# Helicobacter pylori dps – DNA protection during starvation protein

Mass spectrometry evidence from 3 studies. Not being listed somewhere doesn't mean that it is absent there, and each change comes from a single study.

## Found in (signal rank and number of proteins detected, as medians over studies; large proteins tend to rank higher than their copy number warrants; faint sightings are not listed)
- cultured cells | rank 6 of 1100 (3 studies, 5 to 1400)

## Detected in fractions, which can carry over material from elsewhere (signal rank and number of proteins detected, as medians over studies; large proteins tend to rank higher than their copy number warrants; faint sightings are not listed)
- cultured cells, shaving supernatant | rank 34 of 800 (1 study)

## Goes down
- shaving supernatant of live Helicobacter pylori strain J99 cells; trypsin shaving vs no trypsin, 10 min, unfixed cells: 2.3-fold (n=4)
- shaving supernatant of live Helicobacter pylori strain J99 cells; trypsin shaving vs no trypsin, 30 min, unfixed cells: 2.2-fold (n=4)